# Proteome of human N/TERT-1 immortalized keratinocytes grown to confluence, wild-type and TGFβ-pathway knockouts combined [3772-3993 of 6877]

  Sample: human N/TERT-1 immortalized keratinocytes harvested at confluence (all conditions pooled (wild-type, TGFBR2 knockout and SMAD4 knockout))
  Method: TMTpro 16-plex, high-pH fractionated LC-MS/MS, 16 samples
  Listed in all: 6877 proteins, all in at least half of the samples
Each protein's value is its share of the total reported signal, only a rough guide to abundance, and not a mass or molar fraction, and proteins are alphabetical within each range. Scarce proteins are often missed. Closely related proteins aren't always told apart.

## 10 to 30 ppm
  AGFG1 (Arf-GAP domain and FG repeat-containing protein 1) [P52594]
  AGO1 (Protein argonaute-1) [Q9UL18]
  AMIGO2 (Amphoterin-induced protein 2) [Q86SJ2]
  ANTXR1 (Anthrax toxin receptor 1) [Q9H6X2]
  AP1S1 (AP-1 complex subunit sigma-1A) [P61966]
  APEH (Acylamino-acid-releasing enzyme) [P13798]
  APTX (Aprataxin) [Q7Z2E3]
  ARFIP2 (Arfaptin-2) [P53365]
  ARHGEF2 (Rho guanine nucleotide exchange factor 2) [Q92974]
  ARHGEF7 (Rho guanine nucleotide exchange factor 7) [Q14155]
  ARMC8 (Armadillo repeat-containing protein 8) [Q8IUR7]
  ATP6V0A2 (V-type proton ATPase 116 kDa subunit a 2) [Q9Y487]
  ATXN10 (Ataxin-10) [Q9UBB4]
  ATXN2 (Ataxin-2) [Q99700]
  AXL (Tyrosine-protein kinase receptor UFO) [P30530]
  B4GAT1 (Beta-1,4-glucuronyltransferase 1) [O43505]
  BCLAF3 (BCLAF1 and THRAP3 family member 3) [A2AJT9]
  BLTP2 (Bridge-like lipid transfer protein family member 2) [Q14667]
  BRMS1L (Breast cancer metastasis-suppressor 1-like protein) [Q5PSV4]
  CABIN1 (Calcineurin-binding protein cabin-1) [Q9Y6J0]
  CADM4 (Cell adhesion molecule 4) [Q8NFZ8]
  CBFB (Core-binding factor subunit beta) [Q13951]
  CC2D1A (Coiled-coil and C2 domain-containing protein 1A) [Q6P1N0]
  CCDC61 (Centrosomal protein CCDC61) [Q9Y6R9]
  CCDC9 (Coiled-coil domain-containing protein 9) [Q9Y3X0]
  CD2BP2 (CD2 antigen cytoplasmic tail-binding protein 2) [O95400]
  CDK2 (Cyclin-dependent kinase 2) [P24941]
  CDK8 (Cyclin-dependent kinase 8) [P49336]
  CEBPD (CCAAT/enhancer-binding protein delta) [P49716]
  CELSR1 (Cadherin EGF LAG seven-pass G-type receptor 1) [Q9NYQ6]
  CEP170 (Centrosomal protein of 170 kDa) [Q5SW79]
  CFL2 (Cofilin-2) [Q9Y281]
  CHCHD5 (Coiled-coil-helix-coiled-coil-helix domain-containing protein 5) [Q9BSY4]
  CHMP3 (Charged multivesicular body protein 3) [Q9Y3E7]
  CLIC3 (Chloride intracellular channel protein 3) [O95833]
  CMTR1 (Cap-specific mRNA (nucleoside-2'-O-)-methyltransferase 1) [Q8N1G2]
  CNOT10 (CCR4-NOT transcription complex subunit 10) [Q9H9A5]
  COL18A1 (Collagen alpha-1(XVIII) chain) [P39060]
  CTDNEP1 (CTD nuclear envelope phosphatase 1) [O95476]
  CTDSP1 (Carboxy-terminal domain RNA polymerase II polypeptide A small phosphatase 1) [Q9GZU7]
  CTNNAL1 (Alpha-catulin) [Q9UBT7]
  CTPS1 (CTP synthase 1) [P17812]
  CYP27C1 (Cytochrome P450 27C1) [Q4G0S4]
  DGAT1 (Diacylglycerol O-acyltransferase 1) [O75907]
  DKK3 (Dickkopf-related protein 3) [Q9UBP4]
  DLG4 (Disks large homolog 4) [P78352]
  DNAH17 (Dynein axonemal heavy chain 17) [Q9UFH2]
  DNAJC9 (DnaJ homolog subfamily C member 9) [Q8WXX5]
  DNASE1L1 (Deoxyribonuclease-1-like 1) [P49184]
  DYNC1LI2 (Cytoplasmic dynein 1 light intermediate chain 2) [O43237]
  EHBP1 (EH domain-binding protein 1) [Q8NDI1]
  EIF2AK3 (Eukaryotic translation initiation factor 2-alpha kinase 3) [Q9NZJ5]
  EIF4E2 (Eukaryotic translation initiation factor 4E type 2) [O60573]
  ELOVL1 (Very long chain fatty acid elongase 1) [Q9BW60]
  EP400 (E1A-binding protein p400) [Q96L91]
  EPHB3 (Ephrin type-B receptor 3) [P54753]
  EPN1 (Epsin-1) [Q9Y6I3]
  FBXO28 (F-box only protein 28) [Q9NVF7]
  FGFR1OP2 (FGFR1 oncogene partner 2) [Q9NVK5]
  FRMD5 (FERM domain-containing protein 5) [Q7Z6J6]
  FRRS1 (Ferric-chelate reductase 1) [Q6ZNA5]
  FUT8 (Alpha-(1,6)-fucosyltransferase) [Q9BYC5]
  GCC2 (GRIP and coiled-coil domain-containing protein 2) [Q8IWJ2]
  GNPTG (N-acetylglucosamine-1-phosphotransferase subunit gamma) [Q9UJJ9]
  HERC5 (E3 ISG15--protein ligase HERC5) [Q9UII4]
  HEXIM1 (Protein HEXIM1) [O94992]
  HMGN3 (High mobility group nucleosome-binding domain-containing protein 3) [Q15651]
  IL18 (Interleukin-18) [Q14116]
  IL1RN (Interleukin-1 receptor antagonist protein) [P18510]
  IPO4 (Importin-4) [Q8TEX9]
  JUND (Transcription factor JunD) [P17535]
  KCNJ15 (ATP-sensitive inward rectifier potassium channel 15) [Q99712]
  KCTD18 (BTB/POZ domain-containing protein KCTD18) [Q6PI47]
  KDM1B (Lysine-specific histone demethylase 2) [Q8NB78]
  KDM5A (Lysine-specific demethylase 5A) [P29375]
  KIF13A (Kinesin-like protein KIF13A) [Q9H1H9]
  KIF1C (Kinesin-like protein KIF1C) [O43896]
  KIF20B (Kinesin-like protein KIF20B) [Q96Q89]
  KLC1 (Kinesin light chain 1) [Q07866]
  L3MBTL2 (Lethal(3)malignant brain tumor-like protein 2) [Q969R5]
  LDAF1 (Lipid droplet assembly factor 1) [Q96B96]
  LDLRAP1 (Low density lipoprotein receptor adapter protein 1) [Q5SW96]
  LRIG3 (Leucine-rich repeats and immunoglobulin-like domains protein 3) [Q6UXM1]
  LRRC57 (Leucine-rich repeat-containing protein 57) [Q8N9N7]
  LTBP1 (Latent-transforming growth factor beta-binding protein 1) [Q14766]
  LTBR (Tumor necrosis factor receptor superfamily member 3) [P36941]
  LYRM2 (LYR motif-containing protein 2) [Q9NU23]
  MAGED2 (Melanoma-associated antigen D2) [Q9UNF1]
  MALSU1 (Mitochondrial assembly of ribosomal large subunit protein 1) [Q96EH3]
  MAP3K20 (Mitogen-activated protein kinase kinase kinase 20) [Q9NYL2]
  MARK3 (MAP/microtubule affinity-regulating kinase 3) [P27448]
  MBNL1 (Muscleblind-like protein 1) [Q9NR56]
  MBTPS1 (Membrane-bound transcription factor site-1 protease) [Q14703]
  MGRN1 (E3 ubiquitin-protein ligase MGRN1) [O60291]
  MICALL2 (MICAL-like protein 2) [Q8IY33]
  MORF4L2 (Mortality factor 4-like protein 2) [Q15014]
  MRPL42 (Large ribosomal subunit protein mL42) [Q9Y6G3]
  MRPS18C (Small ribosomal subunit protein bS18m) [Q9Y3D5]
  MTERF3 (Transcription termination factor 3, mitochondrial) [Q96E29]
  NDRG1 (Protein NDRG1) [Q92597]
  NEDD4L (E3 ubiquitin-protein ligase NEDD4-like) [Q96PU5]
  NEO1 (Neogenin) [Q92859]
  NGRN (Neugrin) [Q9NPE2]
  NHS (Actin remodeling regulator NHS) [Q6T4R5]
  NLRP2 (NACHT, LRR and PYD domains-containing protein 2) [Q9NX02]
  NME4 (Nucleoside diphosphate kinase, mitochondrial) [O00746]
  NMNAT1 (Nicotinamide/nicotinic acid mononucleotide adenylyltransferase 1) [Q9HAN9]
  NOMO1 (BOS complex subunit NOMO1) [Q15155]
  NOTCH3 (Neurogenic locus notch homolog protein 3) [Q9UM47]
  NR2F2 (COUP transcription factor 2) [P24468]
  NR3C1 (Glucocorticoid receptor) [P04150]
  NT5C (5'(3')-deoxyribonucleotidase, cytosolic type) [Q8TCD5]
  NUDCD1 (NudC domain-containing protein 1) [Q96RS6]
  OASL (2'-5'-oligoadenylate synthase-like protein) [Q15646]
  OGFOD3 (2-oxoglutarate and iron-dependent oxygenase domain-containing protein 3) [Q6PK18]
  ORC3 (Origin recognition complex subunit 3) [Q9UBD5]
  PAM (Peptidyl-glycine alpha-amidating monooxygenase) [P19021]
  PCBD2 (Pterin-4-alpha-carbinolamine dehydratase 2) [Q9H0N5]
  PDF (Peptide deformylase, mitochondrial) [Q9HBH1]
  PEX1 (Peroxisomal ATPase PEX1) [O43933]
  PEX13 (Peroxisomal membrane protein PEX13) [Q92968]
  PFDN1 (Prefoldin subunit 1) [O60925]
  PFDN2 (Prefoldin subunit 2) [Q9UHV9]
  PFN2 (Profilin-2) [P35080]
  PI4K2B (Phosphatidylinositol 4-kinase type 2-beta) [Q8TCG2]
  PIP4P1 (Type 1 phosphatidylinositol 4,5-bisphosphate 4-phosphatase) [Q86T03]
  PISD (Phosphatidylserine decarboxylase proenzyme, mitochondrial) [Q9UG56]
  PLAA (Phospholipase A-2-activating protein) [Q9Y263]
  PLCH2 (1-phosphatidylinositol 4,5-bisphosphate phosphodiesterase eta-2) [O75038]
  PLEKHA6 (Pleckstrin homology domain-containing family A member 6) [Q9Y2H5]
  PPIL3 (Peptidyl-prolyl cis-trans isomerase-like 3) [Q9H2H8]
  PPP6R3 (Serine/threonine-protein phosphatase 6 regulatory subunit 3) [Q5H9R7]
  PRC1 (Protein regulator of cytokinesis 1) [O43663]
  PRKRA (Interferon-inducible double-stranded RNA-dependent protein kinase activator A) [O75569]
  QDPR (Dihydropteridine reductase) [P09417]
  RAB2B (Ras-related protein Rab-2B) [Q8WUD1]
  RANBP9 (Ran-binding protein 9) [Q96S59]
  RBBP8 (DNA endonuclease RBBP8) [Q99708]
  RBMX2 (RNA-binding motif protein, X-linked 2) [Q9Y388]
  RELL1 (RELT-like protein 1) [Q8IUW5]
  RHBDD2 (Rhomboid domain-containing protein 2) [Q6NTF9]
  RNF149 (E3 ubiquitin-protein ligase RNF149) [Q8NC42]
  RNPC3 (RNA-binding region-containing protein 3) [Q96LT9]
  RSL24D1 (Probable ribosome biogenesis protein RLP24) [Q9UHA3]
  RTKN (Rhotekin) [Q9BST9]
  SCD5 (Stearoyl-CoA desaturase 5) [Q86SK9]
  SCO1 (Protein SCO1 homolog, mitochondrial) [O75880]
  SDR39U1 (Epimerase family protein SDR39U1) [Q9NRG7]
  SEC22A (Vesicle-trafficking protein SEC22a) [Q96IW7]
  SEC23B (Protein transport protein Sec23B) [Q15437]
  SELENOO (Protein adenylyltransferase SelO, mitochondrial) [Q9BVL4]
  SELENOT (Thioredoxin reductase-like selenoprotein T) [P62341]
  SEPTIN10 (Septin-10) [Q9P0V9]
  SERINC1 (Serine incorporator 1) [Q9NRX5]
  SERPINB13 (Serpin B13) [Q9UIV8]
  SERPINB6 (Serpin B6) [P35237]
  SHC1 (SHC-transforming protein 1) [P29353]
  SHROOM2 (Protein Shroom2) [Q13796]
  SIDT2 (SID1 transmembrane family member 2) [Q8NBJ9]
  SIGMAR1 (Sigma non-opioid intracellular receptor 1) [Q99720]
  SLC27A6 (Long-chain fatty acid transport protein 6) [Q9Y2P4]
  SLC4A1AP (Kanadaptin) [Q9BWU0]
  SLC52A2 (Solute carrier family 52, riboflavin transporter, member 2) [Q9HAB3]
  SLC6A8 (Sodium- and chloride-dependent creatine transporter 1) [P48029]
  SMAD5 (Mothers against decapentaplegic homolog 5) [Q99717]
  SMDT1 (Essential MCU regulator, mitochondrial) [Q9H4I9]
  SMIM20 (Small integral membrane protein 20) [Q8N5G0]
  SMIM7 (Small integral membrane protein 7) [Q9BQ49]
  SNAP29 (Synaptosomal-associated protein 29) [O95721]
  SNAPIN (SNARE-associated protein Snapin) [O95295]
  SNX1 (Sorting nexin-1) [Q13596]
  SNX8 (Sorting nexin-8) [Q9Y5X2]
  SOX15 (Transcription factor SOX-15) [O60248]
  SPCS1 (Signal peptidase complex subunit 1) [Q9Y6A9]
  SPR (Sepiapterin reductase) [P35270]
  SRGAP2 (SLIT-ROBO Rho GTPase-activating protein 2) [O75044]
  STIM2 (Stromal interaction molecule 2) [Q9P246]
  STK24 (Serine/threonine-protein kinase 24) [Q9Y6E0]
  STX10 (Syntaxin-10) [O60499]
  STXBP1 (Syntaxin-binding protein 1) [P61764]
  SUB1 (Activated RNA polymerase II transcriptional coactivator p15) [P53999]
  SUOX (Sulfite oxidase, mitochondrial) [P51687]
  SWAP70 (Switch-associated protein 70) [Q9UH65]
  TAGLN (Transgelin) [Q01995]
  TBC1D2 (TBC1 domain family member 2A) [Q9BYX2]
  TCF25 (Ribosome quality control complex subunit TCF25) [Q9BQ70]
  TEFM (Transcription elongation factor, mitochondrial) [Q96QE5]
  TERF2IP (Telomeric repeat-binding factor 2-interacting protein 1) [Q9NYB0]
  TGFBR2 (TGF-beta receptor type-2) [P37173]
  THBD (Thrombomodulin) [P07204]
  TIGAR (Fructose-2,6-bisphosphatase TIGAR) [Q9NQ88]
  TIMP3 (Metalloproteinase inhibitor 3) [P35625]
  TMEM160 (Transmembrane protein 160) [Q9NX00]
  TMEM164 (Transmembrane protein 164) [Q5U3C3]
  TMEM167B (Protein kish-B) [Q9NRX6]
  TMEM177 (Transmembrane protein 177) [Q53S58]
  TMEM201 (Transmembrane protein 201) [Q5SNT2]
  TMEM205 (Transmembrane protein 205) [Q6UW68]
  TMEM208 (Transmembrane protein 208) [Q9BTX3]
  TNPO2 (Transportin-2) [O14787]
  TOMM40L (Mitochondrial import receptor subunit TOM40B) [Q969M1]
  TOR3A (Torsin-3A) [Q9H497]
  TRAK1 (Trafficking kinesin-binding protein 1) [Q9UPV9]
  TRUB2 (Pseudouridylate synthase TRUB2, mitochondrial) [O95900]
  TSG101 (Tumor susceptibility gene 101 protein) [Q99816]
  TSPAN4 (Tetraspanin-4) [O14817]
  TTF1 (Transcription termination factor 1) [Q15361]
  UBE2J1 (Ubiquitin-conjugating enzyme E2 J1) [Q9Y385]
  UBE2M (NEDD8-conjugating enzyme Ubc12) [P61081]
  USP33 (Ubiquitin carboxyl-terminal hydrolase 33) [Q8TEY7]
  UTP23 (rRNA-processing protein UTP23 homolog) [Q9BRU9]
  VBP1 (Prefoldin subunit 3) [P61758]
  VMA22 (Vacuolar ATPase assembly protein VMA22) [Q96NT0]
  VPS4B (Vacuolar protein sorting-associated protein 4B) [O75351]
  WDR81 (WD repeat-containing protein 81) [Q562E7]
  XPO5 (Exportin-5) [Q9HAV4]
  XYLT2 (Xylosyltransferase 2) [Q9H1B5]
  YIPF6 (Protein YIPF6) [Q96EC8]
  ZNF385A (Zinc finger protein 385A) [Q96PM9]
  ZNF579 (Zinc finger protein 579) [Q8NAF0]
  ZNF616 (Zinc finger protein 616) [Q08AN1]
  ZNHIT6 (Box C/D snoRNA protein 1) [Q9NWK9]